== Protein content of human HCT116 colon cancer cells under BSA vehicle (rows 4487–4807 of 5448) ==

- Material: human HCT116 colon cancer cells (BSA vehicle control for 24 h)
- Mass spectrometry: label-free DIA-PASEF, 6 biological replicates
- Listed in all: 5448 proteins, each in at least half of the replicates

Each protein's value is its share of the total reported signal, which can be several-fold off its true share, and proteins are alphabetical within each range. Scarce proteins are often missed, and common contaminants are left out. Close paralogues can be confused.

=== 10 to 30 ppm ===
- AASS
- ABLIM1
- ACBD6
- ACTR10
- ACTR6
- AFTPH
- AIDA
- ALAS1
- ALG9
- ALKBH1
- AMMECR1
- AMZ2
- ANKRD27
- ANO10
- APLP2
- ARFGAP3
- ARVCF
- ATP13A3
- AXL
- B3GALT6
- B3GNT2
- BABAM2
- BACC1
- BCAM
- BCKDHA
- BCL2L12
- BDH2
- BIN3
- BRAP
- BRD1
- BSDC1
- C11orf54
- C1GALT1C1
- C2orf49
- C3orf38
- CARNMT1
- CBX4
- CCNL2
- CCNY
- CD276
- CENPF
- CEP170B
- CEP76
- CEP78
- CETN2
- CHCHD6
- CIT
- CLDND1
- CLK1
- CLU
- CMTR2
- CNOT8
- COL6A1
- COL6A2
- COQ5
- CPNE8
- CRYBG2
- CSPG4
- CWC15
- CYP4F11
- DAB2IP
- DBT
- DEGS1
- DGCR8
- DGKA
- DHX32
- DHX40
- DIPK2A
- DIS3L
- DNAJC17
- DNTTIP1
- DYM
- ELF1
- ELMO2
- ENPP4
- EPB41L5
- ERAP1
- ESPL1
- EVPL
- EXOG
- FAM111B
- FBXL12
- FBXO28
- FBXO30
- FBXW11
- FCF1
- FN3K
- FNBP1L
- FYCO1
- FZD6
- GALK2
- GALNT3
- GATC
- GFER
- GGCX
- GINS2
- GNB1L
- GOLIM4
- GOLT1B
- GPAT2
- GPAT4
- GRB7
- GRHL2
- GRIPAP1
- GRPEL2
- GSTT2/GSTT2B
- GTF2H1
- GUF1
- GUSB
- H6PD
- HDAC3
- HMGCR
- IAH1
- IKBKG
- IMPA2
- INPP5B
- INPP5K
- IRAK1
- IRAK4
- JAK1
- JPH1
- KHDRBS3
- KIAA0319L
- KIF14
- KIF20A
- KLC3
- KNOP1
- LENG1
- LRCH4
- LRP8
- LRRC20
- LRRC42
- LRRC8C
- MALSU1
- MAN1A1
- MAN1A2
- MAN1B1
- MAP2
- MAP3K4
- MAZ
- MBD2
- MBIP
- MED29
- MED4
- MELTF
- METTL26
- METTL2B
- MFN1
- MIDEAS
- MINDY3
- MINK1
- MLKL
- MORC2
- MRPL34
- MRTFB
- MTMR6
- MTR
- MUTYH
- NADK
- NAGLU
- NBN
- NDUFAF7
- NEK4
- NEU1
- NHSL3
- NIBAN1
- NISCH
- NMT2
- NSUN4
- NSUN6
- NUMB
- NUP42
- NXT1
- ORC1
- P3H3
- PACS1
- PAFAH2
- PALS1
- PAM
- PARD6B
- PASK
- PATJ
- PCYOX1L
- PDSS1
- PDZD8
- PGAP4
- PHF10
- PHPT1
- PIGG
- PIK3CB
- PKMYT1
- PLAU
- PLEKHF2
- POLR2J/POLR2J2/POLR2J3
- POLR3D
- PPCDC
- PPP1R12C
- PPP4R3B
- PPP6R2
- PRDM10
- PRKAR1B
- PRUNE1
- PTGR3
- PTPN9
- PTPRA
- PTRHD1
- PYROXD1
- QKI
- RAB8B
- RAD54B
- RANBP10
- RBBP6
- RBM24/RBM38
- RBMS2
- RELCH
- REPIN1
- RICTOR
- RIGI
- RING1
- RMC1
- RNASEH2C
- RNF169
- RNF220
- RPP40
- RRM2B
- RRN3
- RRP8
- RSBN1
- RTF2
- RTN4IP1
- RUNDC1
- SAP130
- SCD5
- SDF2L1
- SEL1L
- SEMA7A
- SERPINB8
- SEZ6L2
- SFXN2
- SIGIRR
- SIRT6
- SKA3
- SKIC3
- SLC12A4
- SLC1A4
- SLC4A7
- SLC67A1
- SLU7
- SMARCAL1
- SNX18
- SNX7
- SRCAP
- SSX2IP
- STARD10
- STAT2
- STAT6
- STK11IP
- STK4
- STX16
- SUMF1
- SYVN1
- TAF8
- TAOK2
- TARS2
- TASOR
- TBC1D17
- THEM4
- TIFA
- TIMMDC1
- TIPIN
- TLCD4
- TMBIM1
- TMEM128
- TMEM181
- TMEM245
- TMEM41A
- TMEM63B
- TMEM65
- TMEM68
- TOP3B
- TOPBP1
- TRADD
- TRAF7
- TRAPPC2/TRAPPC2B
- TRAPPC2L
- TRAPPC8
- TRIM56
- TRPM4
- TSEN15
- TSEN2
- TTC17
- TTC39C
- TULP3
- TUT7
- TXNDC15
- TYW1
- TYW5
- UBASH3B
- UBR1
- UBR3
- UBXN4
- UEVLD
- UQCC3
- UXS1
- VPS39
- VRK3
- WASHC4
- WDR13
- WDR73
- WIZ
- WLS
- ZBTB21
- ZC3H7A
- ZCCHC3
- ZFYVE16
- ZMYM1
- ZMYND8
- ZNF148
- ZNF281
- ZNF787
- ZNF830